Title: Phospholipase B-like (PLBD2), Macaca mulatta

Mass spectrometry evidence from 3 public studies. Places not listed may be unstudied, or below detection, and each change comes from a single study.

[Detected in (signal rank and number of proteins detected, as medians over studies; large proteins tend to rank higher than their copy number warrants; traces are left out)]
- seminal plasma  #150 of 1600 (1 study)
- cerebrospinal fluid  #340 of 750 (1 study)
- thyroid gland  #1200 of 5000 (1 study)
- adrenal gland  #1600 of 7100 (1 study)
- thymus  #2200 of 6800 (1 study)
- cecum  #2200 of 6500 (1 study)
- spleen  #2200 of 6400 (1 study)
- frontal pole  #2400 of 6000 (1 study)
- hippocampus  #2500 of 5800 (1 study)
- pancreas  #2500 of 5300 (1 study)
- supramarginal gyrus  #3000 of 6200 (1 study)
- ileocecum  #3300 of 5300 (1 study)
- skin of back  #3500 of 5300 (1 study)